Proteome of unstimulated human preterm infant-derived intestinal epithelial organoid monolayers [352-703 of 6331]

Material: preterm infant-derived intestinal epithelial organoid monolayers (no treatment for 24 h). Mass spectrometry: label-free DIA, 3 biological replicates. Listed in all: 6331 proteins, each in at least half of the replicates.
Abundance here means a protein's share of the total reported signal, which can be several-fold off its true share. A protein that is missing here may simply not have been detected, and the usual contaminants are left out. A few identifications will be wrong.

rank	symbol	amount (ppm)
352	ATP1B3	350
353	UBA1	350
354	GNB2	350
355	S100A11	350
356	RAB1A	350
357	RPL35A	350
358	RPS2	350
359	ERP44	350
360	RPS7	350
361	RPS26	350
362	LSS	350
363	CAPZA1	340
364	ERLIN1	340
365	PCK2	340
366	TPM4	340
367	MT2A/MT1E/MT1G/…	340
368	COX4I1	340
369	LRPPRC	340
370	ARCN1	340
371	SSR1	340
372	YWHAQ	340
373	RPS15A	340
374	DLST	340
375	RPS18	340
376	ITGB1	330
377	ACOX1	330
378	CTNND1	330
379	PPA1	330
380	SQOR	330
381	RPS6	330
382	UQCRC1	330
383	TOR1AIP1	330
384	NSDHL	330
385	PSMC6	330
386	PCYOX1	330
387	SEC22B	330
388	XRCC5	320
389	FABP6	320
390	ECI2	320
391	SLC16A3	320
392	SLC25A6	320
393	PPP2CB/PPP2CA	320
394	SLC11A2	320
395	RPL7	320
396	RPS4X	320
397	EEF1G	320
398	DSTN	320
399	DDT	320
400	ATP5PB	320
401	ATP5ME	310
402	RPL11	310
403	GLO1	310
404	IQGAP1	310
405	TCP1	310
406	UBE2L3	310
407	PKP3	310
408	SKP1	310
409	SULT1A1/SULT1A2	310
410	CAPG	310
411	CCT3	310
412	AKR1B10	310
413	CAPN2	310
414	ACAA1	300
415	SDHA	300
416	ABCD3	300
417	LMAN2	300
418	PGRMC2	300
419	POR	300
420	PHGDH	300
421	COX6C	300
422	TFRC	300
423	FKBP1A	300
424	RPS14	300
425	HNRNPD	290
426	PICALM	290
427	RPS3A	290
428	HNRNPM	290
429	NDUFA13	290
430	TPMT	290
431	EFHD2	290
432	SQLE	290
433	YWHAB	290
434	RTN3	290
435	RPL31	290
436	HEBP1	290
437	LAD1	290
438	ACTBL2	290
439	CAPNS1	290
440	RPL7A	290
441	BLVRB	290
442	ACSS2	290
443	MYO7B	290
444	RPL18A	290
445	SPTBN2/SPTBN1	290
446	MLEC	280
447	RPL36	280
448	RAB10	280
449	RPL36A/RPL36AL	280
450	PCBP2	280
451	RPL28	280
452	GOT2	280
453	RPL10A	280
454	RAC1	280
455	SLC39A4	280
456	TPM3	280
457	TMED9	280
458	ANP32A	280
459	GOT1	280
460	SNRPE	280
461	IMPA1	280
462	RRBP1	280
463	PAFAH1B2	280
464	SRSF3	280
465	CPT1A	280
466	PLIN3	270
467	VCL	270
468	CCT2	270
469	CTNNA2/CTNNA1	270
470	HKDC1	270
471	PSMB3	270
472	PAFAH1B1	270
473	TUBB2A	270
474	HINT1	270
475	RPL5	270
476	EPB41L2	270
477	CAPN1	270
478	LMAN1	270
479	PSMB1	270
480	DECR1	270
481	GMDS	270
482	TTC38	270
483	PSME2	270
484	POF1B	270
485	CAND1	260
486	AP2B1/AP1B1	260
487	QPRT	260
488	GAK	260
489	CYB5A	260
490	EEF1B2	260
491	ACADS	260
492	SLC25A4/SLC25A6	260
493	P4HTM	260
494	NIBAN2	260
495	UGGT1	260
496	ASS1	260
497	STIP1	260
498	RPL13A	260
499	SCARB2	260
500	HDHD3	260
501	MGST1	260
502	TM9SF2	260
503	NCL	260
504	NIPSNAP1	260
505	CEPT1	260
506	FABP2	250
507	PSMA1	250
508	CMAS	250
509	RPL3	250
510	PGLS	250
511	HSPB1	250
512	SH3BGRL2	250
513	MBOAT7	250
514	XRCC6	250
515	PCBP4/PCBP1/PCBP2	250
516	CAT	250
517	MARCKS	250
518	ILVBL	250
519	TXNDC5	250
520	MYDGF	250
521	SEC31A	250
522	PPP2R1A	250
523	ACO1	250
524	TMEM97	250
525	SUCLG2	250
526	SSBP1	250
527	CTTN	250
528	CAMK2D	250
529	TPP1	250
530	COPB2	240
531	SYNCRIP	240
532	CAPZA2	240
533	RPL27	240
534	TSPAN1	240
535	APRT	240
536	SHMT2	240
537	IMMT	240
538	TXNRD1	240
539	XPNPEP1	240
540	LRRC1	240
541	TRPM4	240
542	AGR3	240
543	GDA	240
544	DYNC1H1	240
545	OGDH	240
546	RPL10	240
547	RAB5C	230
548	RPL17	230
549	BDH1	230
550	MYO6	230
551	RPL26/RPL26L1	230
552	NARS1	230
553	FUCA1	230
554	UBE2N	230
555	OAT	230
556	ATP6V1B2	230
557	RPS16	230
558	RHOA	230
559	CTNNB1	230
560	SERPINB9	230
561	ATIC	230
562	BAZ1A	230
563	TXNDC12	230
564	NONO	230
565	CORO1B	230
566	CDHR5	230
567	FH	220
568	C1QBP	220
569	NME2	220
570	ASL	220
571	HSPA4	220
572	SUCLG1	220
573	RPL23A	220
574	ARF6	220
575	NPEPPS	220
576	YWHAH	220
577	ST13	220
578	H2AC21	220
579	CORO2A	220
580	NPC2	220
581	DGAT1	220
582	GNB1	220
583	ATP5F1D	220
584	UQCR10	220
585	RPS20	220
586	ARPC5	220
587	NDUFA9	220
588	MYO1D	220
589	MOGS	220
590	PAICS	220
591	PREP	210
592	AP3S1	210
593	GLOD4	210
594	HNRNPL	210
595	VILL	210
596	GNAS	210
597	PLOD2	210
598	ALDH9A1	210
599	EIF6	210
600	SOD2	210
601	SSR3	210
602	NQO1	210
603	NAMPT	210
604	RPL24	210
605	LAMA1	210
606	COX5B	210
607	ABCB1	210
608	RARS1	210
609	FKBP2	200
610	EIF3B	200
611	SRSF7	200
612	ILF3	200
613	MANF	200
614	RPL9	200
615	RPL15	200
616	HSD17B10	200
617	COTL1	200
618	RAB6A	200
619	FAU	200
620	LTA4H	200
621	CCT7	200
622	CYB5B	200
623	SLC6A8	200
624	RPL38	200
625	SRP9	200
626	PSMA6	200
627	UFM1	200
628	RNPEP	200
629	GSR	200
630	HNRNPA3	200
631	DYNLRB1	200
632	ARPC5L	200
633	EEF1D	200
634	RAB1B	200
635	SLC2A1	200
636	EML4	200
637	STOM	200
638	EIF4A2	200
639	UBE2D3/UBE2D2	190
640	PLCB3	190
641	REEP6	190
642	RPS12	190
643	RPS4Y1/RPS4X/RPS4Y2	190
644	TMED7	190
645	SUN2	190
646	MYO15B	190
647	FHL2	190
648	HNRNPH1	190
649	GNAI3	190
650	TFG	190
651	SEC24A	190
652	CHMP4B	190
653	KIF5B	190
654	PTGR1	190
655	CTSZ	190
656	SUMO3/SUMO2	190
657	ENO2	190
658	RPL21	190
659	RPL35	190
660	SUB1	190
661	BZW1	190
662	FAM162A	190
663	SORD	190
664	RAB2A	190
665	SNRPB/SNRPN	190
666	SARS1	190
667	S100A14	190
668	CLDN3	190
669	COPG1	190
670	DHCR24	190
671	RPS17	190
672	CCT6A	190
673	TPM1	190
674	SLC67A1	190
675	RNH1	180
676	AHCY	180
677	GPD2	180
678	OSTC	180
679	ERG28	180
680	SNRPD3	180
681	PGD	180
682	SNRPGP15/SNRPG	180
683	RPL19	180
684	APEX1	180
685	CPD	180
686	GPRC5A	180
687	ARPC1B	180
688	GNA14/GNA11/GNAQ	180
689	TMED2	180
690	CYP51A1	180
691	MARS1	180
692	C11orf54	180
693	PON2	180
694	SEC23A	180
695	HMGCS1	180
696	AK3	180
697	PSMB6	180
698	RPS27/RPS27L	180
699	SNX8	180
700	RBMX/RBMXL1	180
701	RAB14	180
702	GSS	180
703	LAMB1	180